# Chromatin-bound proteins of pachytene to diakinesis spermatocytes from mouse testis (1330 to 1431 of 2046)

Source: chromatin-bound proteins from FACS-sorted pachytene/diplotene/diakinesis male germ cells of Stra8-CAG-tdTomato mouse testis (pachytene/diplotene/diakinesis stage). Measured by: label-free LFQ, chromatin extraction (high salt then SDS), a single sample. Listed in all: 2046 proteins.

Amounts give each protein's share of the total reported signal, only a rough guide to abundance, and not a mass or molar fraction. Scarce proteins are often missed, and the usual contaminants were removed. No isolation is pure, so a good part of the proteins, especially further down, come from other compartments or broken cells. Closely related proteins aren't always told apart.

rank	gene	accession	protein	share (ppm)	annotated in
1330	Cspp1	B2RX88	Centrosome and spindle pole associated protein 1	39	cytoplasm and cytoskeleton
1331	Elavl2/Elavl4	Q60899	ELAV-like protein 2	39	
1332	Psmc1	P62192	26S proteasome regulatory subunit 4	38	cytoplasm and nucleus
1333	Nol10	Q5RJG1	Nucleolar protein 10	38	nucleus and nucleolus
1334	Pfn1	P62962	Profilin-1	38	cytoplasm and cytoskeleton
1335	Rsf1	E9PWW9	Remodeling and spacing factor 1	38	
1336	Q9D454	Q9D454	Uncharacterized protein CXorf49 homolog	38	
1337	Pacs1	Q8K212	Phosphofurin acidic cluster sorting protein 1	38	Golgi
1338	Kif9	Q9WV04	Kinesin-like protein KIF9	38	cytoplasm and cytoskeleton
1339	Wdr90	Q6ZPG2	WD repeat-containing protein 90	38	cytoplasm and cytoskeleton
1340	Stk25/Stk26/Stk24	Q9Z2W1	Serine/threonine-protein kinase 25	38	cytoplasm and Golgi
1341	Mad1l1	Q9WTX8	Mitotic spindle assembly checkpoint protein MAD1	38	nucleus and chromosome
1342	Setdb1	O88974	Histone-lysine N-methyltransferase SETDB1	38	nucleus and chromosome
1343	Atp5po	Q9DB20	ATP synthase peripheral stalk subunit OSCP, mitochondrial	38	mitochondrion
1344	Armc8	Q9DBR3	Armadillo repeat-containing protein 8	38	nucleus and cytoplasm
1345	Ccdc40	Q8BI79	Coiled-coil domain-containing protein 40	38	cytoplasm and cell projection
1346	Ropn1l	Q9EQ00	Ropporin-1-like protein	38	cell projection and cilium
1347	Psma5	Q9Z2U1	Proteasome subunit alpha type-5	38	cytoplasm and nucleus
1348	Ints12	Q9D168	Integrator complex subunit 12	38	nucleus
1349	Scai	Q8C8N2	Protein SCAI	38	membrane and nucleus
1350	Chchd6	Q91VN4	MICOS complex subunit Mic25	38	mitochondrion
1351	Senp2	Q91ZX6	Sentrin-specific protease 2	38	nucleus and nuclear pore complex
1352	Eid3	Q3V124	EP300-interacting inhibitor of differentiation 3	38	nucleus and cytoplasm
1353	Psmd1	Q3TXS7	26S proteasome non-ATPase regulatory subunit 1	38	
1354	Znf609	Q8BZ47	Zinc finger protein 609	38	nucleus
1355	Tubb5	P99024	Tubulin beta-5 chain	37	cytoplasm and cytoskeleton
1356	Ube2d3/Ube2d2b/Ube2d2	P61079	Ubiquitin-conjugating enzyme E2 D3	37	cell membrane and endosome membrane
1357	Wdr75	Q3U821	WD repeat-containing protein 75	37	nucleus and nucleolus
1358	Letm2	Q7TNU7	LETM1 domain-containing protein LETM2, mitochondrial	37	mitochondrion
1359	Msl1	Q6PDM1	Male-specific lethal 1 homolog	37	nucleus and nucleoplasm
1360	Nmt1	O70310	Glycylpeptide N-tetradecanoyltransferase 1	37	cytoplasm and cytosol
1361	Zfp512b	B7ZCR6	Zinc finger protein 512B	37	
1362	Ebna1bp2	Q9D903	Probable rRNA-processing protein EBP2	37	nucleus and nucleolus
1363	Znf608	Q56A10	Zinc finger protein 608	37	
1364	Rbm3	O89086	RNA-binding protein 3	37	nucleus and cytoplasm
1365	Nup42	Q8CIC2	Nucleoporin NUP42	37	nucleus and nuclear pore complex
1366	Mindy4	Q3UQI9	Probable ubiquitin carboxyl-terminal hydrolase MINDY-4	37	
1367	Usp48	A2ALR9	Ubiquitin carboxyl-terminal hydrolase 48	37	
1368	Cnot10	Q8BH15	CCR4-NOT transcription complex subunit 10	37	cytoplasm and nucleus
1369	Emg1	O35130	Ribosomal RNA small subunit methyltransferase NEP1	36	nucleus and nucleolus
1370	Nasp	Q99MD9	Nuclear autoantigenic sperm protein	36	cytoplasm and nucleus
1371	Prps1	Q9D7G0	Ribose-phosphate pyrophosphokinase 1	36	
1372	Actr1a	P61164	Alpha-centractin	36	cytoplasm and cytoskeleton
1373	Yes1/Fyn	Q04736	Tyrosine-protein kinase Yes	36	cell membrane and cytoplasm
1374	Suz12	Q80U70	Polycomb protein Suz12	36	nucleus and chromosome
1375	Dhx35	A2ACQ1	Probable ATP-dependent RNA helicase DHX35	36	
1376	Pak1ip1	Q9DCE5	p21-activated protein kinase-interacting protein 1	36	nucleus and nucleolus
1377	Msl3b	G3X992	MSL complex subunit 3B	36	nucleus
1378	Ddx19b	Q8BZY3	RNA helicase	36	
1379	Ggnbp2	Q5SV77	Gametogenetin-binding protein 2	36	cytoplasmic vesicle
1380	Dnah2	P0C6F1	Dynein axonemal heavy chain 2	36	cytoplasm and cytoskeleton
1381	Pdia4	P08003	Protein disulfide-isomerase A4	36	endoplasmic reticulum and melanosome
1382	Pacrgl	Q9D3X5	PACRG-like protein	35	
1383	Psmc4	P54775	26S proteasome regulatory subunit 6B	35	cytoplasm and nucleus
1384	Htra2	Q9JIY5	Serine protease HTRA2, mitochondrial	35	mitochondrion
1385	Dnpep	Q9Z2W0	Aspartyl aminopeptidase	35	cytoplasm
1386	Fyco1	Q8VDC1	FYVE and coiled-coil domain-containing protein 1	35	cytoplasmic vesicle and autophagosome
1387	Fam50b	Q9WTJ8	Protein FAM50B	35	
1388	Chaf1b	Q9D0N7	Chromatin assembly factor 1 subunit B	35	nucleus and cytoplasm
1389	Ipo5	Q8BKC5	Importin-5	35	cytoplasm and nucleus
1390	Gtf2f2	Q8R0A0	General transcription factor IIF subunit 2	35	nucleus
1391	Cdc27	A2A6Q5	Cell division cycle protein 27 homolog	35	nucleus and cytoplasm
1392	Sbds	P70122	Ribosome maturation protein SBDS	35	cytoplasm and nucleus
1393	Nelfcd	Q922L6	Negative elongation factor D	35	nucleus
1394	Psmb7	P70195	Proteasome subunit beta type-7	34	cytoplasm and nucleus
1395	Tex9	Q9D845	Testis-expressed protein 9	34	cytoplasm and cytoskeleton
1396	Prss21	Q9JHJ7	Testisin	34	cell membrane
1397	Tubg1/Tubg2	P83887	Tubulin gamma-1 chain	34	cytoplasm and cytoskeleton
1398	Kpna6	O35345	Importin subunit alpha-7	34	cytoplasm
1399	Dnajc7	Q9QYI3	DnaJ homolog subfamily C member 7	34	cytoplasm and nucleus
1400	Nudt18	Q3U2V3	8-oxo-dGDP phosphatase NUDT18	34	
1401	Hsd17b10	O08756	3-hydroxyacyl-CoA dehydrogenase type-2	34	mitochondrion
1402	Hsd17b8	P50171	(3R)-3-hydroxyacyl-CoA dehydrogenase	34	mitochondrion
1403	Suv39h1	O54864	Histone-lysine N-methyltransferase SUV39H1	34	nucleus and nucleoplasm
1404	Nelfb	Q8C4Y3	Negative elongation factor B	34	nucleus
1405	Vars1	Q9Z1Q9	Valine--tRNA ligase	34	
1406	Brwd1	Q921C3	Bromodomain and WD repeat-containing protein 1	34	cytoplasm and nucleus
1407	Abce1	P61222	ATP-binding cassette sub-family E member 1	34	cytoplasm and mitochondrion
1408	Dnajc21	E9Q8D0	DnaJ homolog subfamily C member 21	34	cytoplasm and nucleus
1409	Grwd1	Q810D6	Glutamate-rich WD repeat-containing protein 1	34	nucleus and nucleolus
1410	Pigs	Q6PD26	GPI-anchor transamidase component PIGS	34	endoplasmic reticulum
1411	Ift22	Q9DAI2	Intraflagellar transport protein 22 homolog	34	cell projection and cilium
1412	Trim32	Q8CH72	E3 ubiquitin-protein ligase TRIM32	34	cytoplasm
1413	Bod1l	E9Q6J5	Biorientation of chromosomes in cell division protein 1-like 1	34	chromosome
1414	Ldha	P06151	L-lactate dehydrogenase A chain	34	cytoplasm
1415	Kiaa1328	Q6NZK5	Protein hinderin	34	
1416	Dgat1	Q9Z2A7	Diacylglycerol O-acyltransferase 1	33	endoplasmic reticulum
1417	Hpf1	Q8CFE2	Histone PARylation factor 1	33	chromosome and nucleus
1418	Kars1	Q99MN1	Lysine--tRNA ligase	33	cytoplasm and cytosol
1419	Afg3l2	Q8JZQ2	Mitochondrial inner membrane m-AAA protease component AFG3L2	33	mitochondrion
1420	Pih1d1	Q9CQJ2	PIH1 domain-containing protein 1	33	nucleus
1421	Fbxo38	Q8BMI0	F-box only protein 38	33	cytoplasm and cytosol
1422	Septin2	P42208	Septin-2	33	cytoplasm and cytoskeleton
1423	Helq	Q2VPA6	Helicase POLQ-like	33	nucleus and chromosome
1424	Prmt5	Q8CIG8	Protein arginine N-methyltransferase 5	33	cytoplasm and nucleus
1425	Znf821	Q6PD05	Zinc finger protein 821	33	nucleus
1426	Otud4	B2RRE7	OTU domain-containing protein 4	33	cytoplasm and nucleus
1427	Map1lc3a/Map1lc3b	Q91VR7	Microtubule-associated protein 1 light chain 3 alpha	33	endomembrane system and cytoplasmic vesicle
1428	Psmd13	Q9WVJ2	26S proteasome non-ATPase regulatory subunit 13	33	
1429	Exosc1	Q9DAA6	Exosome complex component CSL4	33	nucleus and nucleolus
1430	Ift74	Q8BKE9	Intraflagellar transport protein 74 homolog	33	cell projection and cilium
1431	Slc4a1ap	E9Q585	Solute carrier family 4 (anion exchanger), member 1, adaptor protein	33	